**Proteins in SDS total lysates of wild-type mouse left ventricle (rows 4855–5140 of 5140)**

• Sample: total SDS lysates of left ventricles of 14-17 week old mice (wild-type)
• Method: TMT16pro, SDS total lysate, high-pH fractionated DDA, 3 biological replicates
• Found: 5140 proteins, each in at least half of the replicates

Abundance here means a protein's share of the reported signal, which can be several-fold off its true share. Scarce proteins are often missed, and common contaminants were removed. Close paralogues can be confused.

• Mapk8, Mitogen-activated protein kinase 8 [Q91Y86]	1.9 ppm
• Luc7l3, Luc7-like protein 3 [Q5SUF2]	1.9 ppm
• Nf1, Neurofibromin [Q04690]	1.9 ppm
• P01750, Ig heavy chain V region 102	1.9 ppm
• Abhd14b, Putative protein-lysine deacylase ABHD14B [Q8VCR7]	1.9 ppm
• Prkar2b, cAMP-dependent protein kinase type II-beta regulatory subunit [P31324]	1.9 ppm
• Ppp6r2, Serine/threonine-protein phosphatase 6 regulatory subunit 2 [Q8R3Q2]	1.9 ppm
• Stxbp2, Syntaxin-binding protein 2 [Q64324]	1.9 ppm
• Tbc1d13, TBC1 domain family member 13 [Q8R3D1]	1.9 ppm
• Slit3, Slit homolog 3 protein [Q9WVB4]	1.9 ppm
• Cdk4, Cyclin-dependent kinase 4 [P30285]	1.9 ppm
• Xxylt1, Xyloside xylosyltransferase 1 [Q3U4G3]	1.8 ppm
• Rps6ka4, Ribosomal protein S6 kinase alpha-4 [Q9Z2B9]	1.8 ppm
• Myo9b, Unconventional myosin-IXb [Q9QY06]	1.8 ppm
• A2m, Alpha-2-macroglobulin-P [Q6GQT1]	1.8 ppm
• Inpp5d, Phosphatidylinositol 3,4,5-trisphosphate 5-phosphatase 1 [Q9ES52]	1.8 ppm
• Gne, Bifunctional UDP-N-acetylglucosamine 2-epimerase/N-acetylmannosamine kinase [Q91WG8]	1.8 ppm
• Myg1, MYG1 exonuclease [Q9JK81]	1.8 ppm
• Trim65, E3 ubiquitin-protein ligase TRIM65 [Q8BFW4]	1.8 ppm
• C2cd5, C2 domain-containing protein 5 [Q7TPS5]	1.8 ppm
• Phaf1, Phagosome assembly factor 1 [Q922R1]	1.8 ppm
• Zdhhc5, Palmitoyltransferase ZDHHC5 [Q8VDZ4]	1.8 ppm
• Ly6c1, Lymphocyte antigen 6C1 [P0CW02]	1.8 ppm
• Phyhip, Phytanoyl-CoA hydroxylase-interacting protein [Q8K0S0]	1.8 ppm
• Cep170, Centrosomal protein of 170 kDa [Q6A065]	1.8 ppm
• Ndrg1, Protein NDRG1 [Q62433]	1.8 ppm
• Ap1g2, AP-1 complex subunit gamma-like 2 [O88512]	1.8 ppm
• Crp, C-reactive protein [P14847]	1.8 ppm
• Ifit2, Interferon-induced protein with tetratricopeptide repeats 2 [Q64112]	1.8 ppm
• Frmd4a, FERM domain-containing protein 4A [Q8BIE6]	1.8 ppm
• Tpd52, Tumor protein D52 [Q62393]	1.8 ppm
• Uhrf1bp1, UHRF1 (ICBP90)-binding protein 1 [B2KF50]	1.8 ppm
• Hlcs, Biotin--protein ligase [Q920N2]	1.8 ppm
• Rfc4, Replication factor C subunit 4 [Q99J62]	1.7 ppm
• Timm13, Mitochondrial import inner membrane translocase subunit Tim13 [P62075]	1.7 ppm
• Cela1, Chymotrypsin-like elastase family member 1 [Q91X79]	1.7 ppm
• Dmwd, Dystrophia myotonica WD repeat-containing protein [Q08274]	1.7 ppm
• Bmp2k, BMP-2-inducible protein kinase [Q91Z96]	1.7 ppm
• Birc2, Baculoviral IAP repeat-containing protein 2 [Q62210]	1.7 ppm
• Nfatc2, Nuclear factor of activated T-cells, cytoplasmic 2 [Q60591]	1.7 ppm
• Napepld, N-acyl-phosphatidylethanolamine-hydrolyzing phospholipase D [Q8BH82]	1.7 ppm
• Arhgap45, Rho GTPase-activating protein 45 [Q3TBD2]	1.7 ppm
• Tpmt, Thiopurine S-methyltransferase [O55060]	1.7 ppm
• Nrp2, Neuropilin-2 [O35375]	1.7 ppm
• Ago1, Protein argonaute-1 [Q8CJG1]	1.7 ppm
• Smyd5, Protein-lysine N-trimethyltransferase SMYD5 [Q3TYX3]	1.7 ppm
• Ap4b1, AP-4 complex subunit beta-1 [Q9WV76]	1.7 ppm
• Pyhin1, Pyrin and HIN domain-containing protein 1 [Q8BV49]	1.7 ppm
• Fbxo4, F-box only protein 4 [Q8CHQ0]	1.7 ppm
• Selp, P-selectin [Q01102]	1.7 ppm
• Mysm1, Deubiquitinase MYSM1 [Q69Z66]	1.7 ppm
• Pcdhgc4, Protocadherin gamma C4 [Q91XX0]	1.7 ppm
• Mycbp2, E3 ubiquitin-protein ligase MYCBP2 [Q7TPH6]	1.7 ppm
• Fbxw8, F-box/WD repeat-containing protein 8 [Q8BIA4]	1.7 ppm
• Zyg11b, Protein zyg-11 homolog B [Q3UFS0]	1.7 ppm
• Timp3, Metalloproteinase inhibitor 3 [P39876]	1.6 ppm
• Sfxn1, Sideroflexin-1 [Q99JR1]	1.6 ppm
• Smg1, Serine/threonine-protein kinase SMG1 [Q8BKX6]	1.6 ppm
• Ccdc9b, Coiled-coil domain-containing protein 9B [A3KGF9]	1.6 ppm
• Shq1, Protein SHQ1 homolog [Q7TMX5]	1.6 ppm
• Acsl3, Fatty acid CoA ligase Acsl3 [Q9CZW4]	1.6 ppm
• Vps9d1, VPS9 domain-containing protein 1 [Q8C190]	1.6 ppm
• Apod, Apolipoprotein D [P51910]	1.6 ppm
• Mrm2, rRNA methyltransferase 2, mitochondrial [Q9CPY0]	1.6 ppm
• Ankrd44, Serine/threonine-protein phosphatase 6 regulatory ankyrin repeat subunit B [B2RXR6]	1.6 ppm
• Mark1, Serine/threonine-protein kinase MARK1 [Q8VHJ5]	1.6 ppm
• Afap1, Actin filament-associated protein 1 [Q80YS6]	1.6 ppm
• Srp9, Signal recognition particle 9 kDa protein [P49962]	1.6 ppm
• Clec16a, Protein CLEC16A [Q80U30]	1.6 ppm
• Wdr11, WD repeat-containing protein 11 [Q8K1X1]	1.6 ppm
• Sri, Sorcin [Q6P069]	1.6 ppm
• Tmem115, Transmembrane protein 115 [Q9WUH1]	1.6 ppm
• Acss3, Acyl-CoA synthetase short-chain family member 3, mitochondrial [Q14DH7]	1.6 ppm
• Srp19, Signal recognition particle 19 kDa protein [Q9D7A6]	1.6 ppm
• Zng1, Zinc-regulated GTPase metalloprotein activator 1 [Q8VEH6]	1.6 ppm
• Fndc3a, Fibronectin type-III domain-containing protein 3A [Q8BX90]	1.6 ppm
• Ralgapa2, Ral GTPase-activating protein subunit alpha-2 [A3KGS3]	1.6 ppm
• R3hcc1, R3H and coiled-coil domain-containing protein 1 [Q8BSI6]	1.6 ppm
• Wdr36, WD repeat domain 36 [Q3TAQ9]	1.6 ppm
• Robo4, Roundabout homolog 4 [Q8C310]	1.5 ppm
• Sipa1l2, Signal-induced proliferation-associated 1-like protein 2 [Q80TE4]	1.5 ppm
• Ranbp6, Ran-binding protein 6 [Q8BIV3]	1.5 ppm
• Ddhd1, Phospholipase DDHD1 [Q80YA3]	1.5 ppm
• Ppm1e, Protein phosphatase 1E [Q80TL0]	1.5 ppm
• Txndc17, Thioredoxin domain-containing protein 17 [Q9CQM5]	1.5 ppm
• Mre11, Double-strand break repair protein MRE11 [Q61216]	1.5 ppm
• Rusf1, RUS family member 1 [Q91W34]	1.5 ppm
• Igkv4-63, Immunoglobulin kappa variable 4-63 [A0A075B5M1]	1.5 ppm
• Mtmr14, Phosphatidylinositol-3,5-bisphosphate 3-phosphatase MTMR14 [Q8VEL2]	1.5 ppm
• Cwf19l1, CWF19-like protein 1 [Q8CI33]	1.5 ppm
• Nat9, Alpha/beta-tubulin-N-acetyltransferase 9 [Q3UG98]	1.5 ppm
• Nop2, 28S rRNA (cytosine-C(5))-methyltransferase [Q922K7]	1.5 ppm
• Map3k2, Mitogen-activated protein kinase kinase kinase 2 [Q61083]	1.5 ppm
• Ighv3-6, Ig heavy chain V region 3-6 [P18531]	1.5 ppm
• Tgfbrap1, Transforming growth factor-beta receptor-associated protein 1 [Q3UR70]	1.5 ppm
• Cetn2, Centrin-2 [Q9R1K9]	1.5 ppm
• Taf6, Transcription initiation factor TFIID subunit 6 [Q62311]	1.4 ppm
• Pik3c2a, Phosphatidylinositol 4-phosphate 3-kinase C2 domain-containing subunit alpha [Q61194]	1.4 ppm
• Aar2, Protein AAR2 homolog [Q9D2V5]	1.4 ppm
• Krit1, Krev interaction trapped protein 1 [Q6S5J6]	1.4 ppm
• Inpp5e, Phosphatidylinositol polyphosphate 5-phosphatase type IV [Q9JII1]	1.4 ppm
• Senp8, Sentrin-specific protease 8 [Q9D2Z4]	1.4 ppm
• Map3k11, Mitogen-activated protein kinase kinase kinase 11 [Q80XI6]	1.4 ppm
• Utp20, Small subunit processome component 20 homolog [Q5XG71]	1.4 ppm
• Tom1l1, TOM1-like protein 1 [Q923U0]	1.4 ppm
• Klhl9, Kelch-like protein 9 [Q6ZPT1]	1.3 ppm
• Clip4, CAP-Gly domain-containing linker protein 4 [Q8CI96]	1.3 ppm
• Mrpl12, Large ribosomal subunit protein bL12m [Q9DB15]	1.3 ppm
• Sgta, Small glutamine-rich tetratricopeptide repeat-containing protein alpha [Q8BJU0]	1.3 ppm
• Gtpbp3, 5-taurinomethyluridine-[tRNA] synthase subunit GTPB3, mitochondrial [Q923K4]	1.3 ppm
• Mtcl2, Microtubule cross-linking factor 2 [E1U8D0]	1.3 ppm
• Igkv13-85, Immunoglobulin kappa chain variable 13-85 [A0A075B666]	1.3 ppm
• Trmt5, tRNA (guanine(37)-N(1))-methyltransferase [Q9D0C4]	1.3 ppm
• Dennd2b, DENN domain-containing protein 2B [Q924W7]	1.3 ppm
• Ighv6-5, Immunoglobulin heavy variable V6-5 [J3QK03]	1.3 ppm
• Dazap1, DAZ-associated protein 1 [Q9JII5]	1.3 ppm
• Pawr, PRKC apoptosis WT1 regulator protein [Q925B0]	1.3 ppm
• Lztr1, Leucine-zipper-like transcriptional regulator 1 [Q9CQ33]	1.3 ppm
• Rapgef6, Rap guanine nucleotide exchange factor (GEF) 6 [Q5NCJ1]	1.3 ppm
• Pyroxd1, Pyridine nucleotide-disulfide oxidoreductase domain-containing protein 1 [Q3TMV7]	1.3 ppm
• Heatr5b, HEAT repeat-containing protein 5B [Q8C547]	1.3 ppm
• P3h3, Prolyl 3-hydroxylase 3 [Q8CG70]	1.3 ppm
• Smyd3, Histone-lysine N-methyltransferase SMYD3 [Q9CWR2]	1.3 ppm
• Evi5, Ecotropic viral integration site 5 protein [P97366]	1.3 ppm
• Mroh1, Maestro heat-like repeat-containing protein family member 1 [E0CZ22]	1.3 ppm
• Rasl12, Ras-like protein family member 12 [Q08AT1]	1.3 ppm
• Qtrt1, Queuine tRNA-ribosyltransferase catalytic subunit 1 [Q9JMA2]	1.3 ppm
• Ighv1-54, Immunoglobulin heavy variable V1-54 [A0A075B5W5]	1.3 ppm
• Grk6, G protein-coupled receptor kinase 6 [O70293]	1.3 ppm
• Epdr1, Mammalian ependymin-related protein 1 [Q99M71]	1.2 ppm
• Rab27b, Ras-related protein Rab-27B [Q99P58]	1.2 ppm
• Grk5, G protein-coupled receptor kinase 5 [Q8VEB1]	1.2 ppm
• Smpdl3b, Acid sphingomyelinase-like phosphodiesterase 3b [P58242]	1.2 ppm
• Pdxp, Chronophin [P60487]	1.2 ppm
• Nfx1, Transcriptional repressor NF-X1 [B1AY10]	1.2 ppm
• Rfc5, Replication factor C subunit 5 [Q9D0F6]	1.2 ppm
• Dgat2, Diacylglycerol O-acyltransferase 2 [Q9DCV3]	1.2 ppm
• Ctdp1, RNA polymerase II subunit A C-terminal domain phosphatase [Q7TSG2]	1.2 ppm
• Strip1, Striatin-interacting protein 1 [Q8C079]	1.2 ppm
• Ager, Advanced glycosylation end product-specific receptor [Q62151]	1.2 ppm
• Map2k7, Dual specificity mitogen-activated protein kinase kinase 7 [Q8CE90]	1.2 ppm
• Csl, Citrate synthase [Q80X68]	1.2 ppm
• Wdr81, WD repeat-containing protein 81 [Q5ND34]	1.2 ppm
• Irag1, Inositol 1,4,5-triphosphate receptor associated 1 [Q9WUX5]	1.2 ppm
• Traf6, TNF receptor-associated factor 6 [P70196]	1.2 ppm
• Card19, Caspase recruitment domain-containing protein 19 [Q9D1I2]	1.2 ppm
• Mon1a, Vacuolar fusion protein MON1 homolog A [Q6PDG8]	1.2 ppm
• Ctsh, Pro-cathepsin H [P49935]	1.2 ppm
• Frzb, Secreted frizzled-related protein 3 [P97401]	1.2 ppm
• Dmxl2, DmX-like protein 2 [Q8BPN8]	1.2 ppm
• Msh6, DNA mismatch repair protein Msh6 [P54276]	1.2 ppm
• Wdr20, WD repeat-containing protein 20 [Q3UWE6]	1.2 ppm
• Pbld2, Phenazine biosynthesis-like domain-containing protein 2 [Q9CXN7]	1.1 ppm
• Arhgap29, Rho GTPase-activating protein 29 [Q8CGF1]	1.1 ppm
• Bpifb1, BPI fold-containing family B member 1 [Q61114]	1.1 ppm
• Basp1, Brain acid soluble protein 1 [Q91XV3]	1.1 ppm
• Aip, AH receptor-interacting protein [O08915]	1.1 ppm
• Wdr77, Methylosome protein WDR77 [Q99J09]	1.1 ppm
• Tmem94, Transmembrane protein 94 [Q7TSH8]	1.1 ppm
• Pgpep1, Pyroglutamyl-peptidase 1 [Q9ESW8]	1.1 ppm
• Mkln1, Muskelin [O89050]	1.1 ppm
• Katnb1, Katanin p80 WD40 repeat-containing subunit B1 [Q8BG40]	1.1 ppm
• Stim2, Stromal interaction molecule 2 [P83093]	1.1 ppm
• Plp2, Proteolipid protein 2 [Q9R1Q7]	1.1 ppm
• Serpina3c, Serine protease inhibitor A3C [P29621]	1.1 ppm
• Trp53i11, Tumor protein p53-inducible protein 11 [Q4QQM4]	1.1 ppm
• Dlc1, Rho GTPase-activating protein 7 [Q9R0Z9]	1.1 ppm
• Lxn, Latexin [P70202]	1.1 ppm
• Smpx, Small muscular protein [Q9DC77]	1.1 ppm
• Ttc27, Tetratricopeptide repeat protein 27 [Q8CD92]	1.1 ppm
• Dbh, Dopamine beta-hydroxylase [Q64237]	1.1 ppm
• Ctsc, Dipeptidyl peptidase 1 [P97821]	1.1 ppm
• Lamc3, Laminin subunit gamma-3 [Q9R0B6]	1.1 ppm
• Tbxas1, Thromboxane-A synthase [P36423]	1.1 ppm
• Orc4, Origin recognition complex subunit 4 [O88708]	1.1 ppm
• Pla2g4c, Cytosolic phospholipase A2 gamma [Q64GA5]	1.1 ppm
• Tsen54, tRNA-splicing endonuclease subunit Sen54 [Q8C2A2]	1 ppm
• Lcat, Phosphatidylcholine-sterol acyltransferase [P16301]	1 ppm
• Scaf8, SR-related and CTD-associated factor 8 [Q6DID3]	1 ppm
• Agpat1, 1-acyl-sn-glycerol-3-phosphate acyltransferase alpha [O35083]	1 ppm
• Rnf113a2, Ring finger protein 113A2 [Q14B01]	1 ppm
• Fam98c, Family with sequence similarity 98, member C [E9PYD1]	1 ppm
• Celf2, CUGBP Elav-like family member 2 [Q9Z0H4]	1 ppm
• Tmem209, Transmembrane protein 209 [Q8BRG8]	1 ppm
• Cntnap5a, Contactin-associated protein like 5-1 [Q0V8T9]	0.99 ppm
• Txn2, Thioredoxin, mitochondrial [P97493]	0.99 ppm
• Prelid2, PRELI domain-containing protein 2 [Q0VBB0]	0.98 ppm
• Qsox2, Sulfhydryl oxidase 2 [Q3TMX7]	0.98 ppm
• Arhgap27, Rho GTPase-activating protein 27 [A2AB59]	0.97 ppm
• Usp48, Ubiquitin carboxyl-terminal hydrolase 48 [Q3V0C5]	0.95 ppm
• Trmt1, tRNA (guanine(26)-N(2))-dimethyltransferase [Q3TX08]	0.94 ppm
• Igkv9-124, Immunoglobulin kappa chain variable 9-124 [A0A075B5K2]	0.94 ppm
• Pip4p1, Type 1 phosphatidylinositol 4,5-bisphosphate 4-phosphatase [Q3TWL2]	0.93 ppm
• Tnfaip2, Tumor necrosis factor alpha-induced protein 2 [Q61333]	0.92 ppm
• Mcm3, DNA replication licensing factor MCM3 [P25206]	0.92 ppm
• Ep300, Histone acetyltransferase p300 [B2RWS6]	0.92 ppm
• Cdk9, Cyclin-dependent kinase 9 [Q99J95]	0.91 ppm
• Ptk7, Inactive tyrosine-protein kinase 7 [Q8BKG3]	0.9 ppm
• Colec11, Collectin-11 [Q3SXB8]	0.87 ppm
• Dynlrb1, Dynein light chain roadblock-type 1 [P62627]	0.86 ppm
• Gltp, Glycolipid transfer protein [Q9JL62]	0.86 ppm
• Zmynd11, Zinc finger MYND domain-containing protein 11 [Q8R5C8]	0.86 ppm
• Mapda, N6-Methyl-AMP deaminase [Q80SY6]	0.85 ppm
• Terf2ip, Telomeric repeat-binding factor 2-interacting protein 1 [Q91VL8]	0.85 ppm
• Phactr4, Phosphatase and actin regulator 4 [Q501J7]	0.84 ppm
• Atrx, Transcriptional regulator ATRX [Q61687]	0.83 ppm
• Nadsyn1, Glutamine-dependent NAD(+) synthetase [Q711T7]	0.83 ppm
• Ccdc88a, Girdin [Q5SNZ0]	0.82 ppm
• Gm55359, Complex1_LYR_dom domain-containing protein [A0A2I3BQS8]	0.82 ppm
• Psmg3, Proteasome assembly chaperone 3 [Q9CZH3]	0.82 ppm
• Irak1, Interleukin-1 receptor-associated kinase 1 [Q62406]	0.82 ppm
• Mras, Ras-related protein M-Ras [O08989]	0.82 ppm
• Ddx28, Probable ATP-dependent RNA helicase DDX28 [Q9CWT6]	0.81 ppm
• Thtpa, Thiamine-triphosphatase [Q8JZL3]	0.81 ppm
• Trim33, E3 ubiquitin-protein ligase TRIM33 [Q99PP7]	0.8 ppm
• Nol3, Nucleolar protein 3 [Q9D1X0]	0.8 ppm
• Snrpf, Small nuclear ribonucleoprotein F [P62307]	0.79 ppm
• Enpp1, Ectonucleotide pyrophosphatase/phosphodiesterase family member 1 [P06802]	0.79 ppm
• Wdr3, WD repeat-containing protein 3 [Q8BHB4]	0.78 ppm
• Cyld, Ubiquitin carboxyl-terminal hydrolase CYLD [Q80TQ2]	0.78 ppm
• Tomm22, Mitochondrial import receptor subunit TOM22 homolog [Q9CPQ3]	0.77 ppm
• Ptar1, Protein prenyltransferase alpha subunit repeat-containing 1 [A0A494B9V8]	0.77 ppm
• Sh3tc1, SH3 domain and tetratricopeptide repeats 1 [G3X9F6]	0.76 ppm
• Klhl30, Kelch-like protein 30 [Q8C3F7]	0.76 ppm
• Irgm2, Immunity-related GTPase family M protein 2 [A0A140LIF8]	0.75 ppm
• Plekha1, Pleckstrin homology domain-containing family A member 1 [Q8BUL6]	0.74 ppm
• Kirrel1, Kin of IRRE-like protein 1 [Q80W68]	0.73 ppm
• Mthfd2l, Bifunctional methylenetetrahydrofolate dehydrogenase/cyclohydrolase 2, mitochondrial [D3YZG8]	0.73 ppm
• Rcn2, Reticulocalbin-2 [Q8BP92]	0.73 ppm
• Clec10a, C-type lectin domain family 10 member A [P49300]	0.71 ppm
• Ppwd1, Peptidylprolyl isomerase domain and WD repeat-containing protein 1 [Q8CEC6]	0.7 ppm
• Rxra, Retinoic acid receptor RXR-alpha [P28700]	0.68 ppm
• Aldh1a2, Retinal dehydrogenase 2 [Q62148]	0.68 ppm
• Mrpl49, Large ribosomal subunit protein mL49 [Q9CQ40]	0.68 ppm
• Srpk1, SRSF protein kinase 1 [O70551]	0.68 ppm
• Ighv1-82, Immunoglobulin heavy variable 1-82 [A0A0B4J1J7]	0.67 ppm
• Lrrk2, Leucine-rich repeat serine/threonine-protein kinase 2 [Q5S006]	0.66 ppm
• Skp1, S-phase kinase-associated protein 1 [Q9WTX5]	0.65 ppm
• Brat1, Integrator complex assembly factor BRAT1 [Q8C3R1]	0.64 ppm
• Plscr2, Phospholipid scramblase 2 [Q9DCW2]	0.63 ppm
• Rnf25, E3 ubiquitin-protein ligase RNF25 [Q9QZR0]	0.63 ppm
• Nudt8, Mitochondrial coenzyme A diphosphatase NUDT8 [Q9CR24]	0.62 ppm
• Igkv4-57, Immunoglobulin kappa variable 4-57 [A0A0A6YYE7]	0.59 ppm
• Pank1, Pantothenate kinase 1 [Q8K4K6]	0.59 ppm
• Wnk2, Serine/threonine-protein kinase WNK2 [Q3UH66]	0.59 ppm
• Ltv1, Protein LTV1 homolog [Q6NSQ7]	0.57 ppm
• Polr3c, DNA-directed RNA polymerase III subunit RPC3 [Q9D483]	0.57 ppm
• Ighv1-4, Immunoglobulin heavy variable 1-4 [A0A075B5T4]	0.56 ppm
• Xiap, E3 ubiquitin-protein ligase XIAP [Q60989]	0.56 ppm
• Champ1, Chromosome alignment-maintaining phosphoprotein 1 [Q8K327]	0.55 ppm
• Asb10, Ankyrin repeat and SOCS box protein 10 [Q91ZT7]	0.55 ppm
• Hcfc2, Host cell factor 2 [Q9D968]	0.55 ppm
• Cul9, Cullin-9 [Q80TT8]	0.55 ppm
• Tafazzin, Tafazzin [Q91WF0]	0.54 ppm
• Nosip, Nitric oxide synthase-interacting protein [Q9D6T0]	0.53 ppm
• Pno1, RNA-binding protein PNO1 [Q9CPS7]	0.53 ppm
• Cadm3, Cell adhesion molecule 3 [Q99N28]	0.52 ppm
• Dtnbp1, Dysbindin [Q91WZ8]	0.5 ppm
• Smarcd3, SWI/SNF-related matrix-associated actin-dependent regulator of chromatin subfamily D member 3 [Q6P9Z1]	0.49 ppm
• Synj2, Synaptojanin-2 [Q9D2G5]	0.45 ppm
• Btaf1, B-TFIID TATA-box-binding protein-associated factor 1 [E9QAE3]	0.44 ppm
• Egflam, Pikachurin [Q4VBE4]	0.44 ppm
• Plekhg5, Pleckstrin homology domain-containing family G member 5 [Q66T02]	0.43 ppm
• Dchs1, Protocadherin-16 [E9PVD3]	0.43 ppm
• Snap29, Synaptosomal-associated protein 29 [Q9ERB0]	0.42 ppm
• Shroom2, Protein Shroom2 [A2ALU4]	0.41 ppm
• Hat1, Histone acetyltransferase type B catalytic subunit [Q8BY71]	0.41 ppm
• Man2a2, Alpha-mannosidase 2x [Q8BRK9]	0.41 ppm
• Dennd5a, DENN domain-containing protein 5A [Q6PAL8]	0.4 ppm
• Tgs1, Trimethylguanosine synthase [Q923W1]	0.39 ppm
• Plce1, 1-phosphatidylinositol 4,5-bisphosphate phosphodiesterase epsilon-1 [Q8K4S1]	0.38 ppm
• Cdyl, Chromodomain Y-like protein [Q9WTK2]	0.37 ppm
• Jak3, Tyrosine-protein kinase JAK3 [Q62137]	0.36 ppm
• Fbxo21, F-box only protein 21 [Q8VDH1]	0.36 ppm
• Lrg1, Leucine-rich HEV glycoprotein [Q91XL1]	0.36 ppm
• Atg2b, Autophagy-related protein 2 homolog B [Q80XK6]	0.36 ppm
• Q9CYI0, Protein Njmu-R1	0.34 ppm
• Klhl24, Kelch-like protein 24 [Q8BRG6]	0.3 ppm
• Mcm6, DNA replication licensing factor MCM6 [P97311]	0.29 ppm
• Heatr5a, HEAT repeat-containing protein 5A [Q5PRF0]	0.27 ppm
• Gipc3, PDZ domain-containing protein GIPC3 [Q8R5M0]	0.27 ppm
• Lsm14b, Protein LSM14 homolog B [Q8CGC4]	0.26 ppm
• Mgat1, Alpha-1,3-mannosyl-glycoprotein 2-beta-N-acetylglucosaminyltransferase [P27808]	0.24 ppm
• Aatf, Protein AATF [Q9JKX4]	0.24 ppm
• Cyb5r4, Cytochrome b5 reductase 4 [Q3TDX8]	0.24 ppm
• Ccdc80, Coiled-coil domain-containing protein 80 [Q8R2G6]	0.22 ppm